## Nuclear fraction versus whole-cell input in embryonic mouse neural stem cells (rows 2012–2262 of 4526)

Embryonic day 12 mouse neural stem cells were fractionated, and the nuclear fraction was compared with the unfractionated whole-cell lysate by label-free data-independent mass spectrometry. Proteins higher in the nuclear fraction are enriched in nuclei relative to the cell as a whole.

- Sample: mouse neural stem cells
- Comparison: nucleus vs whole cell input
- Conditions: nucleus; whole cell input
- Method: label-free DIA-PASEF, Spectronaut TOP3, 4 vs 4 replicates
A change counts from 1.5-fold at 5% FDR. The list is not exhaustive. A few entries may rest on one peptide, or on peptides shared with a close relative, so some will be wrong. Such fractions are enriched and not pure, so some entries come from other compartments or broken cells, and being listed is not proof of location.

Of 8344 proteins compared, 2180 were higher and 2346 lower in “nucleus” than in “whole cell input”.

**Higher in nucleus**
AT-rich interactive domain-containing protein 3A (Arid3a): 2.6-fold, 4/4 agree; Anillin (Anln): 2.6-fold, 4/4 agree; Mediator of RNA polymerase II transcription subunit 12 (Med12): 2.6-fold, 4/4 agree; Partitioning defective 3 homolog B (Pard3b): 2.6-fold, 4/4 agree; Nuclear receptor subfamily 2 group C member 1 (Nr2c1): 2.6-fold, 4/4 agree; General transcription factor IIH subunit 2 (Gtf2h2): 2.6-fold, 4/4 agree; BAR/IMD domain-containing adapter protein 2 (Baiap2): 2.6-fold, 4/4 agree; Forkhead box protein P2 (Foxp2): 2.6-fold, 4/4 agree; Inhibitor of growth protein 1 (Ing1): 2.6-fold, 4/4 agree; Zinc finger and BTB domain-containing protein 41 (Zbtb41): 2.6-fold, 3/3 agree.
Vascular endothelial growth factor receptor 2 (Kdr): 2.6-fold, 4/4 agree; Overexpressed in colon carcinoma 1 protein homolog (P0C913): 2.6-fold, 4/4 agree; Neurofascin (Nfasc): 2.6-fold, 4/4 agree; NEDD4-binding protein 3 (N4bp3): 2.6-fold, 3/3 agree; Laminin subunit beta-1 (Lamb1): 2.6-fold, 4/4 agree; Integrator complex subunit 12 (Ints12): 2.6-fold, 4/4 agree; Glutathione S-transferase Mu 2 (Gstm2): 2.6-fold, 3/3 agree; Fanconi anemia group M protein homolog (Fancm): 2.6-fold, 4/4 agree; Centromere protein R (Itgb3bp): 2.6-fold, 4/4 agree; ATP-dependent RNA helicase DDX50 (Ddx50): 2.6-fold, 4/4 agree.
Zinc finger protein with KRAB and SCAN domains 1 (Zkscan1): 2.6-fold, 4/4 agree; Zinc finger protein 3 (Zfp3): 2.6-fold, 4/4 agree; Pre-mRNA-splicing factor SLU7 (Slu7): 2.6-fold, 4/4 agree; Cyclic AMP-dependent transcription factor ATF-7 (Atf7): 2.6-fold, 4/4 agree; Spermatogenesis-associated protein 2 (Spata2): 2.6-fold, 2/2 agree; BRCA2-interacting transcriptional repressor EMSY (Emsy): 2.6-fold, 4/4 agree; Zinc finger and SCAN domain-containing protein 2 (Zscan2): 2.6-fold, 4/4 agree; Uncharacterized protein C14orf93 homolog (Q8K2W9): 2.6-fold, 4/4 agree; Nuclear pore complex protein Nup214 (Nup214): 2.6-fold, 4/4 agree; USP6 N-terminal-like protein (Usp6nl): 2.6-fold, 4/4 agree.
Uveal autoantigen with coiled-coil domains and ankyrin repeats (Uaca): 2.6-fold, 4/4 agree; Lamina-associated polypeptide 2, isoforms beta/delta/epsilon/gamma (Tmpo): 2.6-fold, 4/4 agree; Bcl-2-associated transcription factor 1 (Bclaf1): 2.6-fold, 4/4 agree; Protein turtle homolog A (Igsf9): 2.6-fold, 4/4 agree; Zinc finger protein 24 (Znf24): 2.6-fold, 4/4 agree; PCNA-associated factor (Pclaf): 2.6-fold, 4/4 agree; Heparan sulfate 2-O-sulfotransferase 1 (Hs2st1): 2.6-fold, 4/4 agree; WD repeat-containing protein 25 (Wdr25): 2.6-fold, 2/2 agree; Catenin alpha-1 (Ctnna1): 2.6-fold, 4/4 agree; Heterogeneous nuclear ribonucleoprotein F (Hnrnpf): 2.6-fold, 4/4 agree.
85/88 kDa calcium-independent phospholipase A2 (Pla2g6): 2.6-fold, 4/4 agree; Glucocorticoid modulatory element-binding protein 2 (Gmeb2): 2.6-fold, 4/4 agree; Mediator of RNA polymerase II transcription subunit 27 (Med27): 2.6-fold, 4/4 agree; Differentially expressed in FDCP 6 (Def6): 2.6-fold, 4/4 agree; Probable ATP-dependent RNA helicase DDX49 (Ddx49): 2.6-fold, 4/4 agree; Histone-lysine N-methyltransferase SETD5 (Setd5): 2.6-fold, 4/4 agree; Anaphase-promoting complex subunit 10 (Anapc10): 2.6-fold, 4/4 agree; Band 4.1-like protein 5 (Epb41l5): 2.6-fold, 4/4 agree; TBC1 domain family member 2B (Tbc1d2b): 2.6-fold, 4/4 agree; U4/U6 small nuclear ribonucleoprotein Prp3 (Prpf3): 2.6-fold, 4/4 agree.
Centromere protein U (Cenpu): 2.6-fold, 4/4 agree; Neuronal cell adhesion molecule (Nrcam): 2.5-fold, 4/4 agree; Golgi apparatus protein 1 (Glg1): 2.5-fold, 4/4 agree; Pre-B-cell leukemia transcription factor 3 (Pbx3): 2.5-fold, 4/4 agree; Gap junction gamma-1 protein (Gjc1): 2.5-fold, 4/4 agree; Non-structural maintenance of chromosomes element 1 homolog (Nsmce1): 2.5-fold, 4/4 agree; Peptidyl-prolyl cis-trans isomerase E (Ppie): 2.5-fold, 4/4 agree; DENN domain-containing protein 2B (Dennd2b): 2.5-fold, 4/4 agree; ATP-dependent RNA helicase DDX51 (Ddx51): 2.5-fold, 4/4 agree; Acid sphingomyelinase-like phosphodiesterase 3b (Smpdl3b): 2.5-fold, 4/4 agree.
Apoptosis-enhancing nuclease (Aen): 2.5-fold, 4/4 agree; Telomeric repeat-binding factor 1 (Terf1): 2.5-fold, 4/4 agree; Testis-expressed protein 10 (Tex10): 2.5-fold, 4/4 agree; Actin-related protein 5 (Actr5): 2.5-fold, 4/4 agree; Coiled-coil-helix-coiled-coil-helix domain-containing protein 7 (Chchd7): 2.5-fold, 4/4 agree; SMC5-SMC6 complex localization factor protein 1 (Slf1): 2.5-fold, 4/4 agree; RNA polymerase-associated protein LEO1 (Leo1): 2.5-fold, 4/4 agree; DOMON domain-containing protein FRRS1L (Frrs1l): 2.5-fold, 3/3 agree; OCIA domain-containing protein 2 (Ociad2): 2.5-fold, 3/3 agree; E3 ubiquitin-protein ligase pellino homolog 2 (Peli2): 2.5-fold, 2/2 agree.
Integrator complex subunit 6 (Ints6): 2.5-fold, 4/4 agree; DNA-directed RNA polymerases I, II, and III subunit RPABC5 (Polr2l): 2.5-fold, 4/4 agree; Treslin (Ticrr): 2.5-fold, 4/4 agree; Splicing factor, arginine/serine-rich 19 (Scaf1): 2.5-fold, 4/4 agree; GPI alpha-1,4-mannosyltransferase I, catalytic subunit (Pigm): 2.5-fold, 3/3 agree; Cytochrome c, somatic (Cycs): 2.5-fold, 4/4 agree; Mediator of RNA polymerase II transcription subunit 24 (Med24): 2.5-fold, 4/4 agree; Zinc finger protein 423 (Znf423): 2.5-fold, 4/4 agree; Methyl-CpG-binding domain protein 4 (Mbd4): 2.5-fold, 4/4 agree; MAP7 domain-containing protein 1 (Map7d1): 2.5-fold, 4/4 agree.
Cadherin-2 (Cdh2): 2.5-fold, 4/4 agree; DNA-directed RNA polymerase II subunit RPB4 (Polr2d): 2.5-fold, 4/4 agree; Caspase activity and apoptosis inhibitor 1 (Caap1): 2.5-fold, 4/4 agree; DnaJ homolog subfamily C member 1 (Dnajc1): 2.5-fold, 4/4 agree; 2-5A-dependent ribonuclease (Rnasel): 2.5-fold, 2/2 agree; TRIO and F-actin-binding protein (Triobp): 2.5-fold, 4/4 agree; Kelch-like protein 17 (Klhl17): 2.5-fold, 4/4 agree; Heterogeneous nuclear ribonucleoprotein L-like (Hnrnpll): 2.5-fold, 4/4 agree; Integrator complex subunit 1 (Ints1): 2.5-fold, 4/4 agree; ETS-related transcription factor Elf-2 (Elf2): 2.5-fold, 4/4 agree.
Nidogen-2 (Nid2): 2.5-fold, 4/4 agree; von Willebrand factor A domain-containing protein 1 (Vwa1): 2.5-fold, 4/4 agree; Probable U3 small nucleolar RNA-associated protein 11 (Utp11): 2.5-fold, 4/4 agree; Transcription initiation factor TFIID subunit 11 (Taf11): 2.5-fold, 4/4 agree; Nucleus accumbens-associated protein 1 (Nacc1): 2.5-fold, 4/4 agree; MAD2L1-binding protein (Mad2l1bp): 2.5-fold, 4/4 agree; Neurogenin-2 (Neurog2): 2.5-fold, 4/4 agree; Transcription factor ETV6 (Etv6): 2.5-fold, 4/4 agree; Protein piccolo (Pclo): 2.5-fold, 3/3 agree; Histone-lysine N-methyltransferase MECOM (Mecom): 2.5-fold, 4/4 agree.
Uncharacterized protein C2orf42 homolog (Q8R3C1): 2.5-fold, 4/4 agree; Polyhomeotic-like protein 2 (Phc2): 2.5-fold, 4/4 agree; Sin3 histone deacetylase corepressor complex component SDS3 (Suds3): 2.5-fold, 4/4 agree; SUN domain-containing protein 1 (Sun1): 2.5-fold, 4/4 agree; DENN domain-containing protein 5B (Dennd5b): 2.5-fold, 4/4 agree; Serine-protein kinase ATM (Atm): 2.5-fold, 4/4 agree; Mediator of RNA polymerase II transcription subunit 8 (Med8): 2.5-fold, 4/4 agree; Cleavage and polyadenylation specificity factor subunit 7 (Cpsf7): 2.5-fold, 4/4 agree; Myc-associated zinc finger protein (Maz): 2.5-fold, 4/4 agree; Syndecan-4 (Sdc4): 2.5-fold, 4/4 agree.
Zinc finger protein 629 (Znf629): 2.5-fold, 4/4 agree; Col6A3_WT: 2.5-fold, 4/4 agree; Transcription initiation factor TFIID subunit 12 (Taf12): 2.5-fold, 4/4 agree; Cleavage stimulation factor subunit 2 (Cstf2): 2.5-fold, 4/4 agree; Methionine aminopeptidase 2 (Metap2): 2.5-fold, 4/4 agree; DNA damage-binding protein 2 (Ddb2): 2.5-fold, 4/4 agree; Zinc finger CCCH domain-containing protein 18 (Zc3h18): 2.5-fold, 4/4 agree; Inositol-pentakisphosphate 2-kinase (Ippk): 2.5-fold, 3/3 agree; Zinc finger protein 775 (Znf775): 2.4-fold, 4/4 agree; Nuclear receptor subfamily 4 group A member 2 (Nr4a2): 2.4-fold, 2/2 agree.
RNA-binding protein 39 (Rbm39): 2.4-fold, 4/4 agree; Nuclear receptor subfamily 2 group F member 6 (Nr2f6): 2.4-fold, 4/4 agree; Spermatid perinuclear RNA-binding protein (Strbp): 2.4-fold, 4/4 agree; Transcription factor RFX4 (Rfx4): 2.4-fold, 4/4 agree; Transcriptional repressor scratch 2 (Scrt2): 2.4-fold, 4/4 agree; Polyhomeotic-like protein 3 (Phc3): 2.4-fold, 4/4 agree.

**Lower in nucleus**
SHC SH2 domain-binding protein 1 (Shcbp1): 3.1-fold, 4/4 agree; Late secretory pathway protein AVL9 homolog (Avl9): 3.1-fold, 3/3 agree; Large ribosomal subunit protein eL28 (Rpl28): 3.1-fold, 4/4 agree; Serine/threonine-protein kinase WNK2 (Wnk2): 3.1-fold, 4/4 agree; Probable cytosolic iron-sulfur protein assembly protein CIAO1 (Ciao1): 3.1-fold, 3/3 agree; COMM domain-containing protein 10 (Commd10): 3.1-fold, 4/4 agree; Bifunctional glutamate/proline--tRNA ligase (Eprs1): 3-fold, 4/4 agree; R-spondin-3 (Rspo3): 3-fold, 2/2 agree; Protein FAM107B (Fam107b): 3-fold, 2/2 agree; Large ribosomal subunit protein eL32 (Rpl32): 3-fold, 4/4 agree; Tubulin--tyrosine ligase (Ttl): 3-fold, 2/2 agree; Fibrous sheath-interacting protein 2 (Fsip2): 3-fold, 3/3 agree; Small ribosomal subunit protein eS17 (Rps17): 3-fold, 4/4 agree; Hsp70-binding protein 1 (Hspbp1): 3-fold, 4/4 agree; Serine/threonine-protein kinase PAK 1 (Pak1): 3-fold, 4/4 agree; Dihydrolipoyl dehydrogenase, mitochondrial (Dld): 3-fold, 4/4 agree; Peroxisome biogenesis factor 10 (Pex10): 3-fold, 4/4 agree; Maleylacetoacetate isomerase (Gstz1): 3-fold, 4/4 agree; Trafficking protein particle complex subunit 3 (Trappc3): 3-fold, 4/4 agree; Cytosolic iron-sulfur assembly component 2B (Ciao2b): 3-fold, 4/4 agree; DNA repair protein SWI5 homolog (Swi5): 3-fold, 4/4 agree; Small ribosomal subunit protein eS28 (Rps28): 3-fold, 4/4 agree; Ubiquitin carboxyl-terminal hydrolase MINDY-2 (Mindy2): 3-fold, 3/3 agree; Programmed cell death protein 2-like (Pdcd2l): 3-fold, 3/3 agree; Leucine-rich repeat-containing protein 42 (Lrrc42): 3-fold, 3/3 agree; Telomere length regulation protein TEL2 homolog (Telo2): 3-fold, 4/4 agree; CCR4-NOT transcription complex subunit 4 (Cnot4): 3-fold, 4/4 agree; Trafficking protein particle complex subunit 2-like protein (Trappc2l): 3-fold, 4/4 agree; Cysteine and histidine-rich protein 1 (Cyhr1): 3-fold, 3/3 agree; Thioredoxin (Txn): 3-fold, 4/4 agree.
Cofilin-2 (Cfl2): 3-fold, 4/4 agree; Helicase ARIP4 (Rad54l2): 3-fold, 4/4 agree; Putative pre-mRNA-splicing factor ATP-dependent RNA helicase DHX32 (Dhx32): 3-fold, 4/4 agree; Cytochrome b5 reductase 4 (Cyb5r4): 3-fold, 3/3 agree; RING finger protein unkempt homolog (Unk): 3-fold, 4/4 agree; UBX domain-containing protein 7 (Ubxn7): 3-fold, 4/4 agree; Box C/D snoRNA protein 1 (Znhit6): 3-fold, 4/4 agree; Trafficking protein particle complex subunit 11 (Trappc11): 3-fold, 4/4 agree; Amphiphysin (Amph): 3-fold, 3/3 agree; Calcium-binding and coiled-coil domain-containing protein 1 (Calcoco1): 3-fold, 4/4 agree; AP-1 complex subunit sigma-1A (Ap1s1): 3-fold, 4/4 agree; Vacuolar protein sorting-associated protein 26C (Vps26c): 3-fold, 4/4 agree; Cullin-associated NEDD8-dissociated protein 1 (Cand1): 3-fold, 4/4 agree; Aspartate--tRNA ligase, cytoplasmic (Dars1): 3-fold, 4/4 agree; Sorting nexin-5 (Snx5): 3-fold, 4/4 agree; 5'-AMP-activated protein kinase subunit gamma-2 (Prkag2): 3-fold, 3/3 agree; Mitogen-activated protein kinase 3 (Mapk3): 3-fold, 4/4 agree; E3 ubiquitin-protein ligase UBR3 (Ubr3): 3-fold, 4/4 agree; Zinc finger CCHC domain-containing protein 3 (Zcchc3): 3-fold, 4/4 agree; Polyphosphoinositide phosphatase (Fig4): 3-fold, 4/4 agree; E3 ubiquitin-protein ligase UBR2 (Ubr2): 3-fold, 4/4 agree; Protein PBDC1 (Pbdc1): 3-fold, 4/4 agree; Serine/threonine-protein kinase WNK3 (Wnk3): 3-fold, 4/4 agree; Mid1-interacting protein 1 (Mid1ip1): 3-fold, 3/3 agree; Serine/threonine-protein phosphatase 2B catalytic subunit beta isoform (Ppp3cb): 3-fold, 4/4 agree; Poly(A) polymerase alpha (Papola): 3-fold, 4/4 agree; Caspase-2 (Casp2): 3-fold, 4/4 agree; DnaJ homolog subfamily C member 7 (Dnajc7): 3-fold, 4/4 agree; Selenide, water dikinase 2 (Sephs2): 2.9-fold, 4/4 agree; V-type proton ATPase subunit F (Atp6v1f): 2.9-fold, 4/4 agree.
Plastin-1 (Pls1): 2.9-fold, 3/3 agree; Large ribosomal subunit protein uL15 (Rpl27a): 2.9-fold, 4/4 agree; Mitotic checkpoint serine/threonine-protein kinase BUB1 beta (Bub1b): 2.9-fold, 4/4 agree; Arginine--tRNA ligase, cytoplasmic (Rars1): 2.9-fold, 4/4 agree; H/ACA ribonucleoprotein complex non-core subunit NAF1 (Naf1): 2.9-fold, 4/4 agree; Cytoplasmic tRNA 2-thiolation protein 2 (Ctu2): 2.9-fold, 4/4 agree; Vacuolar protein sorting-associated protein 37B (Vps37b): 2.9-fold, 4/4 agree; Programmed cell death protein 2 (Pdcd2): 2.9-fold, 4/4 agree; 4'-phosphopantetheine phosphatase (Pank4): 2.9-fold, 2/2 agree; 2-(3-amino-3-carboxypropyl)histidine synthase subunit 1 (Dph1): 2.9-fold, 2/2 agree; Protein C10 (Grcc10): 2.9-fold, 4/4 agree; UDP-glucose 6-dehydrogenase (Ugdh): 2.9-fold, 4/4 agree; DENN domain-containing protein 5A (Dennd5a): 2.9-fold, 4/4 agree; Tyrosine--tRNA ligase, cytoplasmic (Yars1): 2.9-fold, 4/4 agree; Conserved oligomeric Golgi complex subunit 6 (Cog6): 2.9-fold, 3/3 agree; Protein CDV3 (Cdv3): 2.9-fold, 4/4 agree; Eukaryotic translation initiation factor 3 subunit F (Eif3f): 2.9-fold, 4/4 agree; Dual specificity calcium/calmodulin-dependent 3',5'-cyclic nucleotide phosphodiesterase 1C (Pde1c): 2.9-fold, 2/2 agree; Exportin-7 (Xpo7): 2.9-fold, 4/4 agree; Myocardin-related transcription factor B (Mrtfb): 2.9-fold, 4/4 agree; Conserved oligomeric Golgi complex subunit 2 (Cog2): 2.9-fold, 3/3 agree; Leucine-rich repeat-containing protein 14 (Lrrc14): 2.9-fold, 2/2 agree; Phosphorylase b kinase regulatory subunit beta (Phkb): 2.9-fold, 4/4 agree; 28 kDa heat- and acid-stable phosphoprotein (Pdap1): 2.9-fold, 4/4 agree; Porphobilinogen deaminase (Hmbs): 2.9-fold, 4/4 agree; COMM domain-containing protein 8 (Commd8): 2.9-fold, 4/4 agree; STE20-like serine/threonine-protein kinase (Slk): 2.9-fold, 4/4 agree; Coatomer subunit delta (Arcn1): 2.9-fold, 4/4 agree; Beta-enolase (Eno3): 2.9-fold, 4/4 agree; BSD domain-containing protein 1 (Bsdc1): 2.9-fold, 3/3 agree.
Protein arginine N-methyltransferase 3 (Prmt3): 2.9-fold, 4/4 agree; GRIP1-associated protein 1 (Gripap1): 2.9-fold, 4/4 agree; Coronin-7 (Coro7): 2.9-fold, 4/4 agree; Proteasome subunit beta type-7 (Psmb7): 2.9-fold, 4/4 agree; Protein HEXIM1 (Hexim1): 2.9-fold, 4/4 agree; FMR1-interacting protein NUFIP2 (Nufip2): 2.9-fold, 4/4 agree; E3 ubiquitin-protein ligase XIAP (Xiap): 2.9-fold, 3/3 agree; R3H and coiled-coil domain-containing protein 1 (R3hcc1): 2.9-fold, 4/4 agree; Osteoclast-stimulating factor 1 (Ostf1): 2.9-fold, 3/3 agree; RNA polymerase II subunit A C-terminal domain phosphatase (Ctdp1): 2.9-fold, 4/4 agree; ADP-ribosylation factor GTPase-activating protein 1 (Arfgap1): 2.9-fold, 4/4 agree; E3 ubiquitin-protein ligase ARIH1 (Arih1): 2.9-fold, 4/4 agree; Solute carrier family 35 member E2A (Slc35e2a): 2.9-fold, 2/2 agree; Golgi-associated PDZ and coiled-coil motif-containing protein (Gopc): 2.9-fold, 4/4 agree; SUZ RNA-binding domain-containing (Szrd1): 2.9-fold, 3/3 agree; Required for excision 1-B domain-containing protein (Rex1bd): 2.9-fold, 4/4 agree; Threonine--tRNA ligase 2, cytoplasmic (Tars3): 2.9-fold, 4/4 agree; Protein PRRC1 (Prrc1): 2.9-fold, 4/4 agree; Large proline-rich protein BAG6 (Bag6): 2.9-fold, 4/4 agree; E3 ubiquitin-protein ligase HECTD3 (Hectd3): 2.9-fold, 4/4 agree; Tether containing UBX domain for GLUT4 (Aspscr1): 2.9-fold, 4/4 agree; Focadhesin (Focad): 2.9-fold, 4/4 agree; Myocyte-specific enhancer factor 2A (Mef2a): 2.9-fold, 3/3 agree; Armadillo repeat-containing protein 6 (Armc6): 2.9-fold, 4/4 agree; Apoptosis regulator BAX (Bax): 2.9-fold, 4/4 agree; Galectin-related protein (Lgalsl): 2.8-fold, 4/4 agree; WD repeat-containing protein 62 (Wdr62): 2.8-fold, 4/4 agree; Egl nine homolog 1 (Egln1): 2.8-fold, 4/4 agree; AN1-type zinc finger protein 1 (Zfand1): 2.8-fold, 4/4 agree; Ubiquitin-fold modifier-conjugating enzyme 1 (Ufc1): 2.8-fold, 4/4 agree.
Palladin (Palld): 2.8-fold, 4/4 agree; Ubiquitin carboxyl-terminal hydrolase 9X (Usp9x): 2.8-fold, 4/4 agree; Protein HID1 (Hid1): 2.8-fold, 3/3 agree; Small ribosomal subunit protein uS5 (Rps2): 2.8-fold, 4/4 agree; Large ribosomal subunit protein eL8 (Rpl7a): 2.8-fold, 4/4 agree.